## Homo sapiens MED12, Mediator of RNA polymerase II transcription subunit 12 (entries 1 to 195 of 390)

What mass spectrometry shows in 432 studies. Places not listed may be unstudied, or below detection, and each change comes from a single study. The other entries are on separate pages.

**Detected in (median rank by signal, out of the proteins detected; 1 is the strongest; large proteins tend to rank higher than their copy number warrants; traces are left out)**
- NCI-H2030 cells | #140 of 6200 (1 study)
- SK-MEL-2 cells | #160 of 6600 (1 study)
- D283 Med cells | #670 of 9600 (1 study)
- tumor pericytes | #540 of 5600 (1 study)
- KBM-7 cells | #990 of 7500 (1 study)
- SK-MEL-28 cells | #1400 of 11000 (1 study)
- A549 cells (Homo sapiens with Simian adenovirus Y25 with Severe acute respiratory syndrome coronavirus 2) | #1100 of 6400 (1 study)
- JJN-3 cells | #1300 of 8400 (1 study)
- T-ALL cells | #1200 of 7500 (1 study)
- NCI-H929 cells | #1400 of 8500 (1 study)
- OVCAR-8 cells | #1300 of 6300 (2 studies, 1100 to 1500)
- cultured breast cell line | #1400 of 6900 (1 study)
- fibroblasts (Homo sapiens with Human betaherpesvirus 5) | #1500 of 6900 (1 study)
- RC-K8 cells | #1600 of 7800 (1 study)
- iPSC-derived neuronal cells | #1700 of 7600 (1 study)
- Hep3B2.1-7 cells | #1600 of 6600 (1 study)
- urothelial cells (Homo sapiens with BK polyomavirus) | #1700 of 7500 (1 study)
- urothelial cells | #1700 of 7500 (1 study)
- iPSC-derived neural cells | #1800 of 8300 (1 study)
- SNU-423 cells | #1600 of 6600 (1 study)
- MAST109 cells | #1900 of 8700 (1 study)
- NALM-6 cells | #1800 of 8100 (1 study)
- OPM-2 cells | #1900 of 8100 (1 study)
- LP-1 cells | #1900 of 8100 (1 study)
- Mast97 cells | #2000 of 8700 (1 study)
- MEL202 R625G-DEG cells | #1900 of 7900 (1 study)
- THP-1 macrophages (Homo sapiens with Vaccinia virus) | #1800 of 7200 (1 study)
- SNU-C5 cells (Homo sapiens with Escherichia coli) | #2100 of 9100 (1 study)
- renal proximal tubular epithelial cells | #1900 of 7500 (1 study)
- cardiac organoids | #1800 of 6600 (1 study)
- SNU-C5 cells | #2000 of 8000 (1 study)
- GSC456 glioblastoma stem cells | #1900 of 7000 (1 study)
- renal proximal tubular epithelial cells (Homo sapiens with BK polyomavirus) | #2000 of 7500 (1 study)
- KCNR cells | #2100 of 8700 (1 study)
- TIG-3 cells | #1900 of 6700 (1 study)
- HCCLM3 cells | #1800 of 5800 (1 study)
- HT-1080 cells | #2200 of 8500 (2 studies, 1900 to 2500)
- Flp-In T-REx 293 cells | #2200 of 8300 (1 study)
- N/TERT-1 keratinocytes | #2000 of 6900 (1 study)
- VCaP cells | #2100 of 7100 (1 study)
- fibroblasts (Homo sapiens with Murine respirovirus) | #2200 of 7300 (1 study)
- OCI-Ly1 cells | #2300 of 7900 (1 study)
- HFFF-TERT fibroblasts (Homo sapiens with Human betaherpesvirus 5) | #2200 of 7000 (2 studies, 1800 to 2500)
- MCF7 and T47D cells | #2200 of 7400 (1 study)
- fibroblasts | #2300 of 7300 (3 studies, 2000 to 3400)
- 1321N1 cells | #2800 of 11000 (1 study)
- LS1034 cells | #2400 of 7900 (1 study)
- BT-20 cells | #2500 of 8100 (1 study)
- kidney tubular epithelial cells | #2600 of 9200 (1 study)
- iPSC-derived microglia | #2200 of 6500 (1 study)
- enteroids | #2300 of 6300 (1 study)
- NCI-H292 cells | #2200 of 6000 (1 study)
- HLE-B3 cells | #1900 of 4600 (1 study)
- U-87 MG cells | #2600 of 7900 (2 studies, 1800 to 3400)
- CD34+ hematopoietic stem/progenitor cells | #2500 of 7000 (1 study)
- HCT116 cells | #2400 of 6700 (17 studies, middle half 1600 to 3500)
- adrenal gland | #2500 of 6900 (2 studies, 700 to 4400)
- LM2 cells | #2600 of 7400 (1 study)
- cultured cancer cells | #2800 of 8300 (1 study)
- colon cancer cells | #2400 of 6100 (1 study)
- A549 cells (Homo sapiens with Influenza B virus) | #2300 of 5300 (1 study)
- HFFF-TERT fibroblasts (Homo sapiens with human cytomegalovirus) | #2400 of 5800 (1 study)
- OECM-1 cells | #2600 of 6700 (1 study)
- NCI-H1568 cells | #2700 of 7200 (1 study)
- GP2d cells | #2500 of 6200 (1 study)
- BT-549 cells | #2700 of 7200 (2 studies, 2500 to 3000)
- SW480 cells | #2800 of 7400 (6 studies, 1900 to 5500)
- ARPE-19 cells | #2900 of 8300 (1 study)
- KYSE-270 cells | #2900 of 8300 (1 study)
- liver | #2700 of 7000 (2 studies, 680 to 4700)
- THP-1 macrophages | #2600 of 6300 (2 studies, 1800 to 3400)
- SEM cells | #2900 of 8100 (1 study)
- K029A cells | #2700 of 6600 (1 study)
- U2OS cells | #2700 of 7000 (10 studies, middle half 2000 to 3900)
- NB1 cells | #3000 of 8300 (2 studies, 2200 to 3800)
- iPSC-derived dopaminergic neurons | #3100 of 8800 (1 study)
- HT-29 cells | #3100 of 8300 (4 studies, 2000 to 3900)
- MCF-7 cells | #2700 of 6500 (18 studies, middle half 1900 to 3600)
- HBLAK cells | #1700 of 2400 (1 study)
- LS180 cells | #3600 of 11000 (1 study)
- HL-60 cells | #2600 of 5700 (3 studies, 2200 to 3400)
- MDA-MB-468 cells | #2800 of 6700 (3 studies, 2700 to 3600)
- NCI-H660 cells | #3400 of 9500 (1 study)
- PSN1 cells | #3300 of 8900 (1 study)
- urothelial tumoroids | #2200 of 3800 (1 study)
- SW1463 cells | #3200 of 8600 (1 study)
- vertebra | #2700 of 5700 (1 study)
- HFFF-TERT fibroblasts | #3000 of 6900 (2 studies, 2200 to 3700)
- THP-1 cells | #2800 of 5900 (6 studies, 1200 to 3800)
- Kasumi-1 cells | #2300 of 4200 (3 studies, 1900 to 3400)
- HFFF-TERT fibroblasts (Homo sapiens with Vaccinia virus) | #3000 of 6900 (2 studies, 2200 to 3800)
- HMC3 cells | #3300 of 8100 (2 studies, 3100 to 3400)
- cancer cell lines | #3000 of 6900 (2 studies, 2200 to 3900)
- MIA PaCa-2 cells | #3000 of 6800 (5 studies, 2600 to 4400)
- A549 cells (Homo sapiens with Influenza A virus) | #3400 of 8600 (3 studies, 2200 to 3900)
- fibroblasts (Homo sapiens with human cytomegalovirus) | #3000 of 6600 (1 study)
- HFFF2 cells (Homo sapiens with Human betaherpesvirus 5) | #3000 of 6800 (1 study)
- U-937 cells | #2900 of 6100 (4 studies, 2100 to 3800)
- T24 cells | #3300 of 7700 (2 studies, 2900 to 3600)
- cervical squamous cell carcinoma cells | #3000 of 6300 (1 study)
- cancer-associated fibroblasts | #3000 of 6400 (1 study)
- PANC-1 cells | #3300 of 7800 (3 studies, 3000 to 5100)
- glioma stem cells | #3400 of 8500 (2 studies, 2900 to 4000)
- DLD-1 cells | #3500 of 8900 (3 studies, 2900 to 5200)
- COR-L24 cells | #3500 of 8500 (1 study)
- AsPC-1 cells | #2800 of 5300 (2 studies, 2000 to 3500)
- Ewing sarcoma cells | #3200 of 7300 (1 study)
- embryonic stem cells | #3600 of 9000 (3 studies, 3500 to 4100)
- ovarian clear cell carcinoma cells | #3000 of 6100 (1 study)
- HepG2 cells | #3400 of 8200 (7 studies, 110 to 4600)
- HaCaT cells | #3200 of 7100 (4 studies, 400 to 3700)
- hTERT RPE-1 cells | #3400 of 7800 (2 studies, 3300 to 3400)
- mesenchymal stem cells | #3200 of 6900 (2 studies, 3100 to 3300)
- T47D cells | #3000 of 6200 (2 studies, 2600 to 3400)
- mesangial cells | #3200 of 6800 (1 study)
- intestinal epithelial cell monolayers | #2900 of 5500 (1 study)
- Panc 10.05 cells | #2900 of 5500 (1 study)
- lymphoma cell lines | #3700 of 9100 (1 study)
- lentoid bodies | #3600 of 8700 (1 study)
- MDA-MB-231 cells | #3200 of 6800 (8 studies, middle half 2600 to 3600)
- AML cells | #3000 of 5800 (2 studies, 2000 to 4000)
- OVCAR-3 cells | #3600 of 8700 (2 studies, 3500 to 3800)
- KM12 cells | #3200 of 6700 (1 study)
- breast tumor | #2700 of 4600 (1 study)
- A549-ACE2 cells | #3200 of 6300 (1 study)
- SU.86.86 cells | #3600 of 7900 (1 study)
- RKO cells | #3400 of 7300 (3 studies, 2900 to 3500)
- LNCaP cells | #3800 of 8800 (1 study)
- MOLT-4 cells | #3000 of 5600 (2 studies, 2700 to 3400)
- A549 cells (Homo sapiens with Human adenovirus C serotype 5) | #3000 of 5600 (1 study)
- MCF10A cells | #3500 of 7400 (3 studies, 3500 to 4400)
- hESC-derived organoids | #3400 of 7200 (1 study)
- A375 cells | #3400 of 6800 (7 studies, 1700 to 4500)
- A549-ACE2 cells (Homo sapiens with Severe acute respiratory syndrome coronavirus 2) | #3200 of 6300 (1 study)
- MOLM-13 cells | #3600 of 7600 (2 studies, 3500 to 3600)
- RD cells | #3600 of 7700 (2 studies, 3400 to 3800)
- 1BR3-hTERT cells | #3500 of 7400 (1 study)
- U1 cells (Homo sapiens with Human immunodeficiency virus 1) | #3300 of 6400 (1 study)
- K562 cells | #3500 of 7100 (15 studies, middle half 2600 to 4000)
- medulloblastoma tumor | #3700 of 8300 (1 study)
- LNCaP AI cells | #3400 of 6700 (1 study)
- NB4 cells | #3200 of 6000 (1 study)
- Ishikawa cells | #3400 of 6800 (1 study)
- Hs 578T cells | #3100 of 5600 (2 studies, 2500 to 3700)
- HAP1 cells | #3500 of 7200 (8 studies, middle half 3000 to 4400)
- HFFF2 cells | #3400 of 6700 (1 study)
- PC-3 cells | #3600 of 7500 (5 studies, 3200 to 4000)
- Jurkat cells | #3600 of 7500 (9 studies, middle half 3400 to 4400)
- 22Rv1 cells | #3100 of 5600 (4 studies, 2400 to 4000)
- HPAC cells | #3300 of 6100 (1 study)
- OCI-AML3 cells | #3200 of 6000 (1 study)
- OCI-AML5 cells | #3200 of 5900 (1 study)
- MM.1S cells | #3500 of 7000 (3 studies, 1800 to 4300)
- soleus muscle | #3200 of 5800 (1 study)
- SH-SY5Y cells | #3800 of 8000 (10 studies, middle half 3200 to 4400)
- H460 cells | #3400 of 6500 (1 study)
- blood neutrophils | #2700 of 4000 (1 study)
- OCI-AML2 cells | #3300 of 6100 (1 study)
- TT cells | #3800 of 8100 (1 study)
- SET-2 cells | #3300 of 5900 (1 study)
- osteosarcoma cells | #3600 of 7100 (1 study)
- UT-7 cells | #3300 of 5900 (1 study)
- GAMG cells | #3600 of 7000 (2 studies, 3100 to 4100)
- pelvis | #3200 of 5400 (1 study)
- PNT1A cells | #3100 of 5300 (1 study)
- placenta barrier model | #3600 of 7000 (1 study)
- ML-2 cells | #3300 of 5800 (1 study)
- WM239A cells | #3700 of 7200 (1 study)
- MD55A3 cells | #3800 of 7700 (1 study)
- ME-1 cells | #3300 of 5800 (1 study)
- gastric cancer cell lines | #3800 of 7500 (1 study)
- peripheral blood leukemia cells | #3300 of 5600 (3 studies, 3200 to 3800)
- medulloblastoma | #3800 of 7700 (2 studies, 3700 to 4000)
- iPSC-derived neurons | #4000 of 8200 (2 studies, 2800 to 5100)
- A549 cells | #3600 of 6900 (15 studies, middle half 3200 to 4100)
- giant cell tumor of bone cells | #3700 of 7000 (1 study)
- Merkel cell carcinoma xenograft tumor (Homo sapiens with Mus musculus) | #4500 of 11000 (1 study)
- A673 cells | #3500 of 6300 (1 study)
- MM6 cells | #3400 of 5900 (1 study)
- SW1990 cells | #3700 of 7000 (1 study)
- RS4;11 cells | #3400 of 5800 (1 study)
- prostate cancer cells | #4000 of 8400 (2 studies, 3500 to 4600)
- skin fibroblasts | #2800 of 4100 (3 studies, 2300 to 3700)
- EOL-1 cells | #3400 of 5900 (1 study)
- SKOV3-IP1 cells | #3500 of 6300 (1 study)
- Huh7 cells | #3900 of 7500 (6 studies, 2500 to 4300)
- valve interstitial cells | #3900 of 7600 (1 study)
- HEL92.1.7 cells | #3400 of 5800 (1 study)
- embryoid bodies | #3800 of 7200 (1 study)
- SIG-M5 cells | #3400 of 5800 (1 study)
- Caco-2 cells | #3800 of 7100 (2 studies, 3200 to 4500)
- bone marrow mesenchymal stem cells | #3800 of 7100 (1 study)
- glioblastoma cells | #4300 of 8700 (2 studies, 2100 to 6400)
- HEK293 cells | #3900 of 7300 (18 studies, middle half 3000 to 4600)
- iPSC-derived cardiomyocytes | #4300 of 8600 (2 studies, 3800 to 4700)